## Proteome of Ly6C-high CD11b-low osteoclast precursors sorted from mouse bone marrow, uninflamed mice (rows 1–235 of 4247)

Monocytes were magnetically enriched from the bone marrow of healthy mice, and the Ly6C-high CD11b-low subset was sorted by flow cytometry. This abundant subset readily forms osteoclasts under normal conditions but barely responds to chronic inflammation, so it is described as a homeostatic osteoclast precursor with progenitor-like features.

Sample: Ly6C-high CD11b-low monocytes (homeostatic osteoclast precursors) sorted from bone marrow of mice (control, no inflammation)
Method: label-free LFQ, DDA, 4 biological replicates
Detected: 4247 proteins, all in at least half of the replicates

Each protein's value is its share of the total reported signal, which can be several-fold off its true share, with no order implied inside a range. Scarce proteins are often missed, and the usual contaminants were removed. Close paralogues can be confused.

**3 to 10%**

| gene | protein |
| --- | --- |
| Actg1 | Actin, cytoplasmic 2 |
| H4c1 | Histone H4 |

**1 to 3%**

| gene | protein name |
| --- | --- |
| H1-2 | Histone H1.2 |
| H2bc4/H2bc9/H2bc18/… | Histone H2B type 1-C/E/G |
| H3c2 | Histone H3.2 |
| Hist1h2ap/Hist1h2ao/Hist1h2an/… | Histone H2A type 1-P |
| Hspa8 | Heat shock cognate 71 kDa protein |
| Mpo | Myeloperoxidase |
| Myh9 | Myosin-9 |
| Vim | Vimentin |

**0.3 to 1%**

| gene | description |
| --- | --- |
| Ahnak | AHNAK nucleoprotein |
| Aldoa | Fructose-bisphosphate aldolase A |
| Atp5f1b | ATP synthase F(1) complex catalytic subunit beta, mitochondrial |
| Calr | Calreticulin |
| Cfl1 | Cofilin-1 |
| Coro1a | Coronin-1A |
| Eef1a1 | Elongation factor 1-alpha 1 |
| Eef2 | Elongation factor 2 |
| Eno1 | Alpha-enolase |
| F13a1 | Coagulation factor XIII A chain |
| Flna | Filamin-A |
| Gapdh | Glyceraldehyde-3-phosphate dehydrogenase |
| H1-5 | Histone H1.5 |
| Hmgb1 | High mobility group protein B1 |
| Hmgb2 | High mobility group protein B2 |
| Hnrnpa2b1 | Heterogeneous nuclear ribonucleoproteins A2/B1 |
| Hnrnpu | Heterogeneous nuclear ribonucleoprotein U |
| Hsp90ab1 | Heat shock protein HSP 90-beta |
| Hsp90b1 | Endoplasmin |
| Hspa5 | Endoplasmic reticulum chaperone BiP |
| Lcp1 | Plastin-2 |
| Lmnb1 | Lamin-B1 |
| Mki67 | Proliferation marker protein Ki-67 |
| Msn | Moesin |
| P4hb | Protein disulfide-isomerase |
| Pdia3 | Protein disulfide-isomerase A3 |
| Pgam1 | Phosphoglycerate mutase 1 |
| Pgk1 | Phosphoglycerate kinase 1 |
| Pkm | Pyruvate kinase PKM |
| Plec | Plectin |
| Ppia | Peptidyl-prolyl cis-trans isomerase A |
| Slc25a5 | ADP/ATP translocase 2 |
| Tagln2 | Transgelin-2 |
| Tkt | Transketolase |
| Tln1 | Talin-1 |
| Tuba1b | Tubulin alpha-1B chain |
| Tubb4b | Tubulin beta-4B chain |
| Ywhaz | 14-3-3 protein zeta/delta |

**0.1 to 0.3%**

| symbol | protein |
| --- | --- |
| Actc1/Acta1/Acta2/… | Actin, alpha cardiac muscle 1 |
| Actn4 | Alpha-actinin-4 |
| Actr2 | Actin-related protein 2 |
| Actr3 | Actin-related protein 3 |
| Aldh2 | Aldehyde dehydrogenase, mitochondrial |
| Anxa1 | Annexin A1 |
| Anxa2 | Annexin A2 |
| Anxa5 | Annexin A5 |
| Anxa6 | Annexin A6 |
| Arhgdia | Rho GDP-dissociation inhibitor 1 |
| Arhgdib | Rho GDP-dissociation inhibitor 2 |
| Arpc1b | Actin-related protein 2/3 complex subunit 1B |
| Arpc2 | Actin-related protein 2/3 complex subunit 2 |
| Arpc3 | Actin-related protein 2/3 complex subunit 3 |
| Ass1 | Argininosuccinate synthase |
| Atic | Bifunctional purine biosynthesis protein ATIC |
| Atp5f1a | ATP synthase F(1) complex subunit alpha, mitochondrial |
| Cap1 | Adenylyl cyclase-associated protein 1 |
| Cct2 | T-complex protein 1 subunit beta |
| Cct3 | T-complex protein 1 subunit gamma |
| Cct4 | T-complex protein 1 subunit delta |
| Cct5 | T-complex protein 1 subunit epsilon |
| Cct6a | T-complex protein 1 subunit zeta |
| Cct8 | T-complex protein 1 subunit theta |
| Cdc42 | Cell division control protein 42 homolog |
| Chil3 | Chitinase-like protein 3 |
| Cltc | Clathrin heavy chain 1 |
| Cotl1 | Coactosin-like protein |
| Ctsg | Cathepsin G |
| Ddx5 | Probable ATP-dependent RNA helicase DDX5 |
| Dhx9 | ATP-dependent RNA helicase A |
| Dnmt1 | DNA (cytosine-5)-methyltransferase 1 |
| Dync1h1 | Cytoplasmic dynein 1 heavy chain 1 |
| Eif3a | Eukaryotic translation initiation factor 3 subunit A |
| Eif4a1 | Eukaryotic initiation factor 4A-I |
| Eif5a/Eif5a2 | Eukaryotic translation initiation factor 5A-1 |
| Elane | Neutrophil elastase |
| Esyt1 | Extended synaptotagmin-1 |
| Fn1 | Fibronectin |
| G6pdx | Glucose-6-phosphate 1-dehydrogenase X |
| Gdi2 | Rab GDP dissociation inhibitor beta |
| Gpi | Glucose-6-phosphate isomerase |
| Gstm1 | Glutathione S-transferase Mu 1 |
| H1-1 | Histone H1.1 |
| H1-3 | Histone H1.3 |
| H1-4 | Histone H1.4 |
| H2ac20/Hist2h2aa1 | Histone H2A type 2-C |
| Hnrnpa1 | Heterogeneous nuclear ribonucleoprotein A1 |
| Hnrnpa3 | Heterogeneous nuclear ribonucleoprotein A3 |
| Hnrnpd | Heterogeneous nuclear ribonucleoprotein D0 |
| Hnrnpf | Heterogeneous nuclear ribonucleoprotein F |
| Hnrnpk | Heterogeneous nuclear ribonucleoprotein K |
| Hnrnpl | Heterogeneous nuclear ribonucleoprotein L |
| Hnrnpm | Heterogeneous nuclear ribonucleoprotein M |
| Hsp90aa1 | Heat shock protein HSP 90-alpha |
| Hspa4 | Heat shock 70 kDa protein 4 |
| Hspa9 | Stress-70 protein, mitochondrial |
| Hspd1 | 60 kDa heat shock protein, mitochondrial |
| Idh1 | Isocitrate dehydrogenase [NADP] cytoplasmic |
| Iqgap1 | Ras GTPase-activating-like protein IQGAP1 |
| Lbr | Delta(14)-sterol reductase LBR |
| Ldha | L-lactate dehydrogenase A chain |
| Lgals1 | Galectin-1 |
| Lta4h | Leukotriene A-4 hydrolase |
| Lyz2/Lyz1 | Lysozyme C-2 |
| Macroh2a1 | Core histone macro-H2A.1 |
| Mdh2 | Malate dehydrogenase, mitochondrial |
| Mybbp1a | Myb-binding protein 1A |
| Myl6 | Myosin light polypeptide 6 |
| Ncl | Nucleolin |
| Nme2 | Nucleoside diphosphate kinase B |
| Nono | Non-POU domain-containing octamer-binding protein |
| Npm1 | Nucleophosmin |
| Pa2g4 | Proliferation-associated protein 2G4 |
| Pcbp1 | Poly(rC)-binding protein 1 |
| Pdia4 | Protein disulfide-isomerase A4 |
| Pfn1 | Profilin-1 |
| Pgd | 6-phosphogluconate dehydrogenase, decarboxylating |
| Prdx1 | Peroxiredoxin-1 |
| Prdx5 | Peroxiredoxin-5, mitochondrial |
| Ptma | Prothymosin alpha |
| Ptpn6 | Tyrosine-protein phosphatase non-receptor type 6 |
| Rac1/Rac3 | Ras-related C3 botulinum toxin substrate 1 |
| Rack1 | Small ribosomal subunit protein RACK1 |
| Ran | GTP-binding nuclear protein Ran |
| Rcc2 | Protein RCC2 |
| Rhoa/Rhoc | Transforming protein RhoA |
| Rpl10/Rpl10l | Large ribosomal subunit protein uL16 |
| Rpl13 | Large ribosomal subunit protein eL13 |
| Rpl15 | Large ribosomal subunit protein eL15 |
| Rpl18 | Large ribosomal subunit protein eL18 |
| Rpl23 | Large ribosomal subunit protein uL14 |
| Rpl23a | Large ribosomal subunit protein uL23 |
| Rpl29 | Large ribosomal subunit protein eL29 |
| Rpl3 | Large ribosomal subunit protein uL3 |
| Rpl4 | Large ribosomal subunit protein uL4 |
| Rpl5 | Large ribosomal subunit protein uL18 |
| Rpl6 | Large ribosomal subunit protein eL6 |
| Rpl7 | Large ribosomal subunit protein uL30 |
| Rpl7a | Large ribosomal subunit protein eL8 |
| Rpl8 | Large ribosomal subunit protein uL2 |
| Rplp0 | Large ribosomal subunit protein uL10 |
| Rps11 | Small ribosomal subunit protein uS17 |
| Rps17 | Small ribosomal subunit protein eS17 |
| Rps18 | Small ribosomal subunit protein uS13 |
| Rps19 | Small ribosomal subunit protein eS19 |
| Rps2 | Small ribosomal subunit protein uS5 |
| Rps27a | Ubiquitin-ribosomal protein eS31 fusion protein |
| Rps3 | Small ribosomal subunit protein uS3 |
| Rps3a | Small ribosomal subunit protein eS1 |
| Rps4x | Small ribosomal subunit protein eS4 |
| Rps5 | Small ribosomal subunit protein uS7 |
| Rps6ka1 | Ribosomal protein S6 kinase alpha-1 |
| Rps7 | Small ribosomal subunit protein eS7 |
| Rps9 | Small ribosomal subunit protein uS4 |
| Rpsa | Small ribosomal subunit protein uS2 |
| Rrbp1 | Ribosome-binding protein 1 |
| Serbp1 | SERPINE1 mRNA-binding protein 1 |
| Sfpq | Splicing factor, proline- and glutamine-rich |
| Snd1 | Staphylococcal nuclease domain-containing protein 1 |
| Sod1 | Superoxide dismutase [Cu-Zn] |
| Sptan1 | Spectrin alpha chain, non-erythrocytic 1 |
| Stmn1 | Stathmin |
| Taldo1 | Transaldolase |
| Tcp1 | T-complex protein 1 subunit alpha |
| Tmpo | Lamina-associated polypeptide 2, isoforms alpha/zeta |
| Top2a | DNA topoisomerase 2-alpha |
| Tpi1 | Triosephosphate isomerase |
| Tpm3-rs7 | Tropomyosin 3, related sequence 7 |
| Tubb5 | Tubulin beta-5 chain |
| Uba1 | Ubiquitin-like modifier-activating enzyme 1 |
| Vcp | Transitional endoplasmic reticulum ATPase |
| Wdr1 | WD repeat-containing protein 1 |
| Ybx1 | Y-box-binding protein 1 |

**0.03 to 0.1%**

| gene | name |
| --- | --- |
| Akr1b1 | Aldo-keto reductase family 1 member B1 |
| Atp6v1a | V-type proton ATPase catalytic subunit A |
| Canx | Calnexin |
| Cct7 | T-complex protein 1 subunit eta |
| Ckap4 | Cytoskeleton-associated protein 4 |
| Coro7 | Coronin-7 |
| Crip1 | Cysteine-rich protein 1 |
| Cycs | Cytochrome c, somatic |
| Ddx21 | Nucleolar RNA helicase 2 |
| Eef1g | Elongation factor 1-gamma |
| Ganab | Neutral alpha-glucosidase AB |
| Gart | Trifunctional purine biosynthetic protein adenosine-3 |
| Glud1 | Glutamate dehydrogenase 1, mitochondrial |
| Gnai2 | Guanine nucleotide-binding protein G(i) subunit alpha-2 |
| Got2 | Aspartate aminotransferase, mitochondrial |
| Hadha | Trifunctional enzyme subunit alpha, mitochondrial |
| Hk3 | Hexokinase-3 |
| Hnrnpab | Heterogeneous nuclear ribonucleoprotein A/B |
| Hnrnpc | Heterogeneous nuclear ribonucleoproteins C1/C2 |
| Idh2 | Isocitrate dehydrogenase [NADP], mitochondrial |
| Kpnb1 | Importin subunit beta-1 |
| Lgals3 | Galectin-3 |
| Mcm3 | DNA replication licensing factor MCM3 |
| Mcm7 | DNA replication licensing factor MCM7 |
| Mtco2 | Cytochrome c oxidase subunit 2 |
| Nup210 | Nuclear pore membrane glycoprotein 210 |
| Pabpc1 | Polyadenylate-binding protein 1 |
| Park7 | Parkinson disease protein 7 homolog |
| Pdia6 | Protein disulfide-isomerase A6 |
| Pnp | Purine nucleoside phosphorylase |
| Ppp2r1a | Serine/threonine-protein phosphatase 2A 65 kDa regulatory subunit A alpha isoform |
| Ptbp1 | Polypyrimidine tract-binding protein 1 |
| Ptbp3 | Polypyrimidine tract-binding protein 3 |
| Raly | RNA-binding protein Raly |
| Rpl10a | Large ribosomal subunit protein uL1 |
| Rpl11 | Large ribosomal subunit protein uL5 |
| Rpl12 | Large ribosomal subunit protein uL11 |
| Rpl18a | Large ribosomal subunit protein eL20 |
| Rpl26 | Large ribosomal subunit protein uL24 |
| Rpn1 | Dolichyl-diphosphooligosaccharide--protein glycosyltransferase subunit 1 |
| Rps12 | Small ribosomal subunit protein eS12 |
| Rps13 | Small ribosomal subunit protein uS15 |
| Rps14 | Small ribosomal subunit protein uS11 |
| Rps16 | Small ribosomal subunit protein uS9 |
| Rps23 | Small ribosomal subunit protein uS12 |
| Rps8 | Small ribosomal subunit protein eS8 |
| Sptbn1 | Spectrin beta chain, non-erythrocytic 1 |
| Syncrip | Heterogeneous nuclear ribonucleoprotein Q |
| Trim28 | Transcription intermediary factor 1-beta |
| Vars1 | Valine--tRNA ligase |
| Ywhab | 14-3-3 protein beta/alpha |
| Ywhae | 14-3-3 protein epsilon |
| Ywhah | 14-3-3 protein eta |

Ki-67, a marker of cycling cells, ranks among the most abundant proteins. This fits the progenitor-like, proliferative character of this subset. Myeloperoxidase is also highly ranked.